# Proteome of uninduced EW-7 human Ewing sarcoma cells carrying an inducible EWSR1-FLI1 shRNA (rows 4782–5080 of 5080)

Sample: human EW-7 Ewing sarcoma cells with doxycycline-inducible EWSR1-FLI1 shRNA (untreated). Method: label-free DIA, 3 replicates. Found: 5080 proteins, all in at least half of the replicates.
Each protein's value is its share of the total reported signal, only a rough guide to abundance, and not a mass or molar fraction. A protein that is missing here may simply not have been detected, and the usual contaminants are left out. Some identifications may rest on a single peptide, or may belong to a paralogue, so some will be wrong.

rank,symbol,description,abundance (ppm)
4782,MICOS10,MICOS complex subunit MIC10,2.2
4783,OTUD7B,OTU domain-containing protein 7B,2.2
4784,ZNF592,Zinc finger protein 592,2.2
4785,CD58,Lymphocyte function-associated antigen 3,2.2
4786,WASHC2A,WASH complex subunit 2A,2.2
4787,EIF1,Eukaryotic translation initiation factor 1,2.2
4788,RAB33B,Ras-related protein Rab-33B,2.2
4789,CCDC117,Coiled-coil domain-containing protein 117,2.2
4790,FBRSL1,Fibrosin-1-like protein,2.2
4791,ORC5,Origin recognition complex subunit 5,2.2
4792,ZMAT2,Zinc finger matrin-type protein 2,2.1
4793,ARHGEF15,Rho guanine nucleotide exchange factor 15,2.1
4794,ANGEL2,Protein angel homolog 2,2.1
4795,CIR1,Corepressor interacting with RBPJ 1,2.1
4796,NCKIPSD,NCK-interacting protein with SH3 domain,2.1
4797,FZD7,Frizzled-7,2.1
4798,AP3S2,AP-3 complex subunit sigma-2,2.1
4799,GPX1,Glutathione peroxidase 1,2.1
4800,LGMN,Legumain,2.1
4801,KHDC4,KH homology domain-containing protein 4,2.1
4802,MEX3A,RNA-binding protein MEX3A,2.1
4803,THAP11,THAP domain-containing protein 11,2.1
4804,TCEAL4,Transcription elongation factor A protein-like 4,2.1
4805,IGFBP5,Insulin-like growth factor-binding protein 5,2
4806,RBMS1,"RNA-binding motif, single-stranded-interacting protein 1",2
4807,TRMT5,tRNA (guanine(37)-N(1))-methyltransferase,2
4808,MYO19,Unconventional myosin-XIX,2
4809,TTI2,TELO2-interacting protein 2,2
4810,KRT19,"Keratin, type I cytoskeletal 19",2
4811,CLEC14A,C-type lectin domain family 14 member A,2
4812,PHYKPL,5-phosphohydroxy-L-lysine phospho-lyase,2
4813,GAN,Gigaxonin,2
4814,A1CF,APOBEC1 complementation factor,2
4815,HDAC6,Protein deacetylase HDAC6,2
4816,ARK2N,Protein ARK2N,2
4817,RNASET2,Ribonuclease T2,1.9
4818,PHC3,Polyhomeotic-like protein 3,1.9
4819,STAMBPL1,AMSH-like protease,1.9
4820,PDK2,"[Pyruvate dehydrogenase (acetyl-transferring)] kinase isozyme 2, mitochondrial",1.9
4821,CKS1B,Cyclin-dependent kinases regulatory subunit 1,1.9
4822,TBC1D17,TBC1 domain family member 17,1.9
4823,NFKB2,Nuclear factor NF-kappa-B p100 subunit,1.9
4824,FLRT2,Leucine-rich repeat transmembrane protein FLRT2,1.9
4825,C10orf90,(E2-independent) E3 ubiquitin-conjugating enzyme FATS,1.9
4826,ABAT,"4-aminobutyrate aminotransferase, mitochondrial",1.9
4827,RPAP1,RNA polymerase II-associated protein 1,1.9
4828,TIMM13,Mitochondrial import inner membrane translocase subunit Tim13,1.9
4829,CNPY4,Protein canopy homolog 4,1.9
4830,MED25,Mediator of RNA polymerase II transcription subunit 25,1.9
4831,TSPYL5,Testis-specific Y-encoded-like protein 5,1.9
4832,PIK3CA,"Phosphatidylinositol 4,5-bisphosphate 3-kinase catalytic subunit alpha isoform",1.9
4833,TAPBPL,Tapasin-related protein,1.8
4834,EHD3,EH domain-containing protein 3,1.8
4835,GALNT3,Polypeptide N-acetylgalactosaminyltransferase 3,1.8
4836,LPGAT1,Acyl-CoA:lysophosphatidylglycerol acyltransferase 1,1.8
4837,STK25,Serine/threonine-protein kinase 25,1.8
4838,CAV2,Caveolin-2,1.8
4839,CDKN2AIPNL,CDKN2AIP N-terminal-like protein,1.8
4840,SMAD1,Mothers against decapentaplegic homolog 1,1.8
4841,GINS3,DNA replication complex GINS protein PSF3,1.8
4842,FOXK2,Forkhead box protein K2,1.8
4843,KCTD10,BTB/POZ domain-containing adapter for CUL3-mediated RhoA degradation protein 3,1.8
4844,CDK3,Cyclin-dependent kinase 3,1.8
4845,WASHC2C,WASH complex subunit 2C,1.8
4846,TMED3,Transmembrane emp24 domain-containing protein 3,1.7
4847,NFKBIA,NF-kappa-B inhibitor alpha,1.7
4848,TLK2,Serine/threonine-protein kinase tousled-like 2,1.7
4849,HSD17B7,3-keto-steroid reductase/17-beta-hydroxysteroid dehydrogenase 7,1.7
4850,DSN1,Kinetochore-associated protein DSN1 homolog,1.7
4851,GPR180,Integral membrane protein GPR180,1.7
4852,DEF6,Differentially expressed in FDCP 6 homolog,1.7
4853,ABL2,Tyrosine-protein kinase ABL2,1.7
4854,DCP1B,mRNA-decapping enzyme 1B,1.7
4855,ZNF740,Zinc finger protein 740,1.7
4856,EVPL,Envoplakin,1.7
4857,ANO10,Anoctamin-10,1.7
4858,ADAP2,Arf-GAP with dual PH domain-containing protein 2,1.7
4859,LY6H,Lymphocyte antigen 6H,1.7
4860,PIP4P2,"Type 2 phosphatidylinositol 4,5-bisphosphate 4-phosphatase",1.7
4861,GLRX5,"Glutaredoxin-related protein 5, mitochondrial",1.7
4862,RAB29,Ras-related protein Rab-7L1,1.7
4863,NOL8,Nucleolar protein 8,1.6
4864,RICTOR,Rapamycin-insensitive companion of mTOR,1.6
4865,PHF20L1,PHD finger protein 20-like protein 1,1.6
4866,TTC4,Tetratricopeptide repeat protein 4,1.6
4867,GPALPP1,GPALPP motifs-containing protein 1,1.6
4868,TMEM201,Transmembrane protein 201,1.6
4869,TYROBP,TYRO protein tyrosine kinase-binding protein,1.6
4870,MEF2D,Myocyte-specific enhancer factor 2D,1.6
4871,GEMIN8,Gem-associated protein 8,1.6
4872,OPA3,Optic atrophy 3 protein,1.6
4873,TIMM23B,Mitochondrial import inner membrane translocase subunit Tim23B,1.6
4874,PI4K2B,Phosphatidylinositol 4-kinase type 2-beta,1.6
4875,IP6K1,Inositol hexakisphosphate kinase 1,1.6
4876,STARD7,"StAR-related lipid transfer protein 7, mitochondrial",1.6
4877,PRKCH,Protein kinase C eta type,1.6
4878,DNAJC21,DnaJ homolog subfamily C member 21,1.6
4879,MKLN1,Muskelin,1.6
4880,PRKD1,Serine/threonine-protein kinase D1,1.6
4881,LEPR,Leptin receptor,1.6
4882,NOVA2,RNA-binding protein Nova-2,1.6
4883,SLC16A3,Monocarboxylate transporter 4,1.5
4884,TMEM19,Transmembrane protein 19,1.5
4885,PDSS2,All trans-polyprenyl-diphosphate synthase PDSS2,1.5
4886,SLC39A6,Zinc transporter ZIP6,1.5
4887,YIPF6,Protein YIPF6,1.5
4888,MGAM2,Probable maltase-glucoamylase 2,1.5
4889,MED8,Mediator of RNA polymerase II transcription subunit 8,1.5
4890,BNIP2,BCL2/adenovirus E1B 19 kDa protein-interacting protein 2,1.5
4891,CCNDBP1,Cyclin-D1-binding protein 1,1.5
4892,CLU,Clusterin,1.5
4893,CHL1,Neural cell adhesion molecule L1-like protein,1.5
4894,VPS37A,Vacuolar protein sorting-associated protein 37A,1.5
4895,DGKB,Diacylglycerol kinase beta,1.5
4896,VMA12,Vacuolar ATPase assembly protein VMA12,1.5
4897,POTEJ,POTE ankyrin domain family member J,1.4
4898,CHEK1,Serine/threonine-protein kinase Chk1,1.4
4899,RTL8C,Retrotransposon Gag-like protein 8C,1.4
4900,INPP1,Inositol polyphosphate 1-phosphatase,1.4
4901,BUB1B,Mitotic checkpoint serine/threonine-protein kinase BUB1 beta,1.4
4902,CALCOCO2,Calcium-binding and coiled-coil domain-containing protein 2,1.4
4903,FAM8A1,Protein FAM8A1,1.4
4904,CYTH1,Cytohesin-1,1.3
4905,CLN3,Battenin,1.3
4906,WRN,Bifunctional 3'-5' exonuclease/ATP-dependent helicase WRN,1.3
4907,KCNAB2,Voltage-gated potassium channel subunit beta-2,1.3
4908,CERS1,Ceramide synthase 1,1.3
4909,MYO3A,Myosin-IIIa,1.3
4910,OTC,"Ornithine transcarbamylase, mitochondrial",1.3
4911,INPP5B,"Type II inositol 1,4,5-trisphosphate 5-phosphatase",1.3
4912,FBLN1,Fibulin-1,1.3
4913,GCHFR,GTP cyclohydrolase 1 feedback regulatory protein,1.3
4914,S100A16,Protein S100-A16,1.3
4915,KCT2,Keratinocyte-associated transmembrane protein 2,1.3
4916,CCDC59,Thyroid transcription factor 1-associated protein 26,1.3
4917,TUSC2,Tumor suppressor candidate 2,1.3
4918,GP2,Pancreatic secretory granule membrane major glycoprotein GP2,1.3
4919,GARIN4,Golgi-associated RAB2 interactor protein 4,1.3
4920,KIAA1143,Uncharacterized protein KIAA1143,1.3
4921,MAPK7,Mitogen-activated protein kinase 7,1.3
4922,BAG4,BAG family molecular chaperone regulator 4,1.2
4923,NPAS2,Neuronal PAS domain-containing protein 2,1.2
4924,SFTPC,Surfactant protein C,1.2
4925,MAD2L1BP,MAD2L1-binding protein,1.2
4926,STRIP2,Striatin-interacting protein 2,1.2
4927,CCDC8,Coiled-coil domain-containing protein 8,1.2
4928,SLCO4A1,Solute carrier organic anion transporter family member 4A1,1.2
4929,SMG5,Nonsense-mediated mRNA decay factor SMG5,1.2
4930,ARID4B,AT-rich interactive domain-containing protein 4B,1.2
4931,GBP3,Guanylate-binding protein 3,1.1
4932,ZBTB8OS,Protein archease,1.1
4933,MAU2,MAU2 chromatid cohesion factor homolog,1.1
4934,B4GALT5,"Beta-1,4-galactosyltransferase 5",1.1
4935,WWP2,NEDD4-like E3 ubiquitin-protein ligase WWP2,1.1
4936,DAP,Death-associated protein 1,1.1
4937,STX3,Syntaxin-3,1.1
4938,TNIK,TRAF2 and NCK-interacting protein kinase,1.1
4939,ICAM5,Intercellular adhesion molecule 5,1.1
4940,GAB1,GRB2-associated-binding protein 1,1.1
4941,VEPH1,Ventricular zone-expressed PH domain-containing protein homolog 1,1.1
4942,DCAF5,DDB1- and CUL4-associated factor 5,1
4943,EAPP,E2F-associated phosphoprotein,1
4944,CREBBP,CREB-binding protein,1
4945,ZBTB1,Zinc finger and BTB domain-containing protein 1,1
4946,ORMDL1,ORM1-like protein 1,1
4947,SETDB1,Histone-lysine N-methyltransferase SETDB1,1
4948,SENP1,Sentrin-specific protease 1,1
4949,GATD1,Glutamine amidotransferase-like class 1 domain-containing protein 1,1
4950,CDR2,Cerebellar degeneration-related protein 2,1
4951,UBP1,Upstream-binding protein 1,1
4952,CLN6,Ceroid-lipofuscinosis neuronal protein 6,0.99
4953,MAST3,Microtubule-associated serine/threonine-protein kinase 3,0.99
4954,DENND6A,Protein DENND6A,0.99
4955,RLF,Zinc finger protein Rlf,0.98
4956,CDKN1A,Cyclin-dependent kinase inhibitor 1,0.98
4957,ITPKA,Inositol-trisphosphate 3-kinase A,0.98
4958,IGFBP2,Insulin-like growth factor-binding protein 2,0.97
4959,TMEM131,Transmembrane protein 131,0.97
4960,HACD2,Very-long-chain (3R)-3-hydroxyacyl-CoA dehydratase 2,0.96
4961,FKBP14,Peptidyl-prolyl cis-trans isomerase FKBP14,0.96
4962,ATXN3,Ataxin-3,0.96
4963,DMAC2L,"ATP synthase subunit s, mitochondrial",0.95
4964,WDR62,WD repeat-containing protein 62,0.95
4965,GNB1L,Guanine nucleotide-binding protein subunit beta-like protein 1,0.93
4966,FAM193A,Protein FAM193A,0.93
4967,LIMD2,LIM domain-containing protein 2,0.93
4968,RRAGC,Ras-related GTP-binding protein C,0.92
4969,RNPC3,RNA-binding region-containing protein 3,0.91
4970,AFF4,AF4/FMR2 family member 4,0.91
4971,TAF2,Transcription initiation factor TFIID subunit 2,0.9
4972,GPX3,Glutathione peroxidase 3,0.9
4973,MYH7,Myosin-7,0.89
4974,ZNRF2,E3 ubiquitin-protein ligase ZNRF2,0.87
4975,LEPROTL1,Leptin receptor overlapping transcript-like 1,0.87
4976,PCYOX1L,Prenylcysteine oxidase 1-like,0.86
4977,PTGR3,Prostaglandin reductase 3,0.86
4978,URGCP,Up-regulator of cell proliferation,0.86
4979,STARD9,StAR-related lipid transfer protein 9,0.85
4980,CASP1,Caspase-1,0.84
4981,SAP25,Histone deacetylase complex subunit SAP25,0.84
4982,SMAD3,Mothers against decapentaplegic homolog 3,0.83
4983,LMBRD2,G-protein coupled receptor-associated protein LMBRD2,0.83
4984,ZNF787,Zinc finger protein 787,0.83
4985,HIRIP3,HIRA-interacting protein 3,0.83
4986,BLOC1S2,Biogenesis of lysosome-related organelles complex 1 subunit 2,0.82
4987,ZBTB25,Zinc finger and BTB domain-containing protein 25,0.81
4988,ALDH8A1,2-aminomuconic semialdehyde dehydrogenase,0.8
4989,MSX2,Homeobox protein MSX-2,0.8
4990,RCCD1,RCC1 domain-containing protein 1,0.8
4991,TXN2,"Thioredoxin, mitochondrial",0.8
4992,ZFAND5,AN1-type zinc finger protein 5,0.79
4993,MTFR2,Mitochondrial fission regulator 2,0.79
4994,KCNA10,Potassium voltage-gated channel subfamily A member 10,0.79
4995,ICMT,Protein-S-isoprenylcysteine O-methyltransferase,0.79
4996,POLR2K,"DNA-directed RNA polymerases I, II, and III subunit RPABC4",0.78
4997,PGS1,"CDP-diacylglycerol--glycerol-3-phosphate 3-phosphatidyltransferase, mitochondrial",0.78
4998,AP5B1,AP-5 complex subunit beta-1,0.78
4999,DHRS4,Dehydrogenase/reductase SDR family member 4,0.76
5000,HEMK2,Methyltransferase HEMK2,0.76
5001,CASP9,Caspase-9,0.75
5002,KDELR2,ER lumen protein-retaining receptor 2,0.74
5003,SBF2,Myotubularin-related protein 13,0.74
5004,ZMIZ2,Zinc finger MIZ domain-containing protein 2,0.73
5005,PPT2,Lysosomal thioesterase PPT2,0.73
5006,SP2,Transcription factor Sp2,0.72
5007,PEX10,Peroxisome biogenesis factor 10,0.72
5008,MTMR9,Myotubularin-related protein 9,0.71
5009,SUMF1,Formylglycine-generating enzyme,0.71
5010,TMEM259,Membralin,0.7
5011,WASH6P,WAS protein family homolog 6,0.7
5012,RBM23,Probable RNA-binding protein 23,0.7
5013,C1orf122,Uncharacterized protein C1orf122,0.69
5014,ZBTB21,Zinc finger and BTB domain-containing protein 21,0.69
5015,ABT1,Activator of basal transcription 1,0.68
5016,NHLRC3,NHL repeat-containing protein 3,0.67
5017,ATG13,Autophagy-related protein 13,0.67
5018,HNRNPA1L2,Heterogeneous nuclear ribonucleoprotein A1-like 2,0.67
5019,RNF170,E3 ubiquitin-protein ligase RNF170,0.67
5020,ST6GALNAC1,"Alpha-N-acetylgalactosaminide alpha-2,6-sialyltransferase 1",0.66
5021,PRKD3,Serine/threonine-protein kinase D3,0.66
5022,TINF2,TERF1-interacting nuclear factor 2,0.66
5023,JADE1,Protein Jade-1,0.65
5024,MTHFR,Methylenetetrahydrofolate reductase (NADPH),0.64
5025,GXYLT1,Glucoside xylosyltransferase 1,0.63
5026,GLTP,Glycolipid transfer protein,0.61
5027,SNAPC4,snRNA-activating protein complex subunit 4,0.59
5028,PLXNB3,Plexin-B3,0.59
5029,GNG10,Guanine nucleotide-binding protein G(I)/G(S)/G(O) subunit gamma-10,0.59
5030,CGAS,Cyclic GMP-AMP synthase,0.57
5031,SPECC1,Cytospin-B,0.57
5032,POU3F2,"POU domain, class 3, transcription factor 2",0.56
5033,MTSS2,Protein MTSS 2,0.55
5034,UQCC6,Ubiquinol-cytochrome c reductase complex assembly factor 6,0.55
5035,CMTM6,CKLF-like MARVEL transmembrane domain-containing protein 6,0.54
5036,FMOD,Fibromodulin,0.52
5037,GSTCD,Glutathione S-transferase C-terminal domain-containing protein,0.52
5038,RBM38,RNA-binding protein 38,0.51
5039,TAX1BP3,Tax1-binding protein 3,0.51
5040,AGAP3,"Arf-GAP with GTPase, ANK repeat and PH domain-containing protein 3",0.49
5041,WDR89,WD repeat-containing protein 89,0.49
5042,SLC1A1,Excitatory amino acid transporter 3,0.48
5043,UBE2E3,Ubiquitin-conjugating enzyme E2 E3,0.48
5044,LEPROT,Leptin receptor gene-related protein,0.46
5045,SIDT2,SID1 transmembrane family member 2,0.46
5046,PRKAB2,5'-AMP-activated protein kinase subunit beta-2,0.45
5047,TIMM17A,Mitochondrial import inner membrane translocase subunit Tim17-A,0.44
5048,HECTD4,Probable E3 ubiquitin-protein ligase HECTD4,0.43
5049,HMGN2,Non-histone chromosomal protein HMG-17,0.43
5050,BCKDK,Branched-chain alpha-ketoacid dehydrogenase kinase,0.41
5051,RAD51,DNA repair protein RAD51 homolog 1,0.4
5052,ASXL2,Putative Polycomb group protein ASXL2,0.39
5053,KIF18B,Kinesin-like protein KIF18B,0.38
5054,ETNK1,Ethanolamine kinase 1,0.38
5055,DHX32,Putative pre-mRNA-splicing factor ATP-dependent RNA helicase DHX32,0.38
5056,FZD1,Frizzled-1,0.34
5057,ZNF462,Zinc finger protein 462,0.34
5058,GIPC2,PDZ domain-containing protein GIPC2,0.31
5059,SMIM11,Small integral membrane protein 11,0.3
5060,CIC,Protein capicua homolog,0.29
5061,SP100,Nuclear autoantigen Sp-100,0.28
5062,PIAS2,E3 SUMO-protein ligase PIAS2,0.28
5063,CTSS,Cathepsin S,0.28
5064,AFF1,AF4/FMR2 family member 1,0.26
5065,HAUS3,HAUS augmin-like complex subunit 3,0.26
5066,RASSF2,Ras association domain-containing protein 2,0.25
5067,ZNF703,Zinc finger protein 703,0.24
5068,TIMM23,Mitochondrial import inner membrane translocase subunit Tim23,0.24
5069,SLC12A6,Solute carrier family 12 member 6,0.24
5070,MANBAL,Protein MANBAL,0.24
5071,FAAP100,Fanconi anemia core complex-associated protein 100,0.24
5072,BAP1,Ubiquitin carboxyl-terminal hydrolase BAP1,0.22
5073,SLC9B2,Sodium/hydrogen exchanger 9B2,0.18
5074,YAF2,YY1-associated factor 2,0.17
5075,C4A,Complement C4-A,0.17
5076,FEZ2,Fasciculation and elongation protein zeta-2,0.17
5077,MAPK8,Mitogen-activated protein kinase 8,0.13
5078,PXMP4,Peroxisomal membrane protein 4,0.11
5079,KRTDAP,Keratinocyte differentiation-associated protein,0.1
5080,CLEC16A,Protein CLEC16A,0.072